## TG 17:0_36:3

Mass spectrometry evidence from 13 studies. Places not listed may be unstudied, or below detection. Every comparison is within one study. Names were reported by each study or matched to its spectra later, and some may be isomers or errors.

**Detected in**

  blood plasma (Homo sapiens)  4 studies
  melanoma xenograft tumor (Homo sapiens with Mus musculus)  1 study
  blood serum (Homo sapiens)  1 study
  umbilical cord blood plasma (Homo sapiens)  1 study
  MCF-7 cells (Homo sapiens)  1 study
  T-47D cells (Homo sapiens)  1 study
  feces (Homo sapiens)  1 study
  A549 cells (Homo sapiens)  1 study
  bone marrow-derived macrophages (Mus musculus)  1 study
  blood plasma (Mus musculus)  1 study
  liver (Mus musculus)  1 study
  liver (Rattus norvegicus)  1 study

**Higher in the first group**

  long-chain triglyceride ketogenic diet vs control diet, in plasma of mice bearing A375 human melanoma xenografts: 2.4x (n=11)
  LCT-MCT ketogenic diet vs control diet, in plasma of mice bearing A375 human melanoma xenografts: 2.2x (n=10)
  long-chain triglyceride ketogenic diet vs control diet, in plasma of mice bearing WM3000 human melanoma xenografts: 2.3x (n=12)
  LCT-MCT ketogenic diet vs control diet, in plasma of mice bearing WM3000 human melanoma xenografts: 2.5x (n=12); this study has 2 more such comparisons
  TLR2 ligand (48 h) vs no ligand, both preloaded with acetylated LDL, in bone marrow-derived macrophages from male C57BL/6J mice: 1.8x (n=4)
  TLR3 ligand (48 h) vs no ligand, both preloaded with acetylated LDL, in bone marrow-derived macrophages from male C57BL/6J mice: 4.1x (n=4)
  TLR4 ligand (48 h) vs no ligand, both preloaded with acetylated LDL, in bone marrow-derived macrophages from male C57BL/6J mice: 8.7x (n=4)
  TLR7 ligand (48 h) vs no ligand, both preloaded with acetylated LDL, in bone marrow-derived macrophages from male C57BL/6J mice: 7.2x (n=4)
  TLR9 ligand (48 h) vs no ligand, both preloaded with acetylated LDL, in bone marrow-derived macrophages from male C57BL/6J mice: 2.3x (n=4)
  TLR3 ligand (24 h) vs untreated, in bone marrow-derived macrophages differentiated in culture from C57BL/6J mice: 2.2x (n=4)
  TLR4 ligand (24 h) vs untreated, in bone marrow-derived macrophages differentiated in culture from C57BL/6J mice: 2x (n=4)
  TLR3 ligand (48 h) vs untreated, in bone marrow-derived macrophages differentiated in culture from C57BL/6J mice: 7.7x (n=4)
  TLR4 ligand (48 h) vs untreated, in bone marrow-derived macrophages differentiated in culture from C57BL/6J mice: 5.3x (n=4); this study has 2 more such comparisons
  giredestrant (1 nM, 7 days) vs DMSO, in human MCF-7 breast cancer cells: 2.1x (n=4)
  palbociclib (200 nM, 7 days) vs DMSO, in human MCF-7 breast cancer cells: 1.6x (n=4)
  giredestrant plus palbociclib (7 days) vs DMSO, in human MCF-7 breast cancer cells: 4.5x (n=4)
  palbociclib (200 nM, 7 days) vs DMSO, in human T-47D breast cancer cells: 1.5x (n=4)